Metabolites identified in stool of C57BL/6N mice from a sleep disruption study

Fecal pellets from C57BL/6N mice in a study of sleep disruption and an intervention were analysed by reversed-phase liquid chromatography and tandem mass spectrometry in positive ion mode. Compounds were named by matching fragment spectra to reference libraries. All experimental conditions are pooled here, so the list describes mouse stool in general and does not compare groups.

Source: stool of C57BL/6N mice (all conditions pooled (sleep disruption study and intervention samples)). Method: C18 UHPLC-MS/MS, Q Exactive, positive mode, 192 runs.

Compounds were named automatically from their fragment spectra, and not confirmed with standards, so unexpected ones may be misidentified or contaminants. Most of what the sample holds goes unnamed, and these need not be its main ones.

Name	Runs seen in
12-Ketolithocholic acid	166/192
Cholic acid	166/192
Lumichrome	157/192
Methionine	149/192
Arginine	141/192
Glycyl-phenylalanine	134/192
Diferuloylputrescine	132/192
Valylproline	132/192
Enterolactone	123/192
N1-Acetylspermidine	88/192
Equol	81/192
Thr-Phe	81/192
Tyrosyl-proline	81/192
Gly-Tyr	79/192
O-Desmethylangolensin	69/192
Serylphenylalanine	65/192
Glycyl-Valine	55/192
Valylphenylalanine	52/192
Sinapic acid	49/192
Val-Trp	47/192
Trp-Phe	40/192
Tyrosine	40/192
Trp-Trp	39/192
Pantothenic acid	38/192
Asp-Phe	34/192
Asparaginyl-phenylalanine	28/192
N6-Succinyladenosine	27/192
Citrulline	22/192
Met-Phe	18/192
Tetrahydroharman-3-carboxylic acid	18/192
Gly-Met	17/192
Glycerophosphocholine	15/192
Phenylacetylglycine	14/192
Phenylalanylvaline	14/192
Thymidine	13/192
Phenylalanyl-tryptophan	12/192
Val-Tyr	12/192
Azelaic acid	11/192
Glu-Tyr	11/192
Pro-Val	10/192

Bile acids, cholic acid and 12-ketolithocholic acid, were the most consistently identified; 12-ketolithocholic acid is a secondary bile acid made by gut bacteria. Many matches reflect the plant-based chow and its microbial processing, including the soy isoflavone metabolites equol and O-desmethylangolensin, the lignan-derived enterolactone, and plant compounds such as sinapic acid and diferuloylputrescine. Numerous short dipeptides were also identified, consistent with protein digestion in the gut.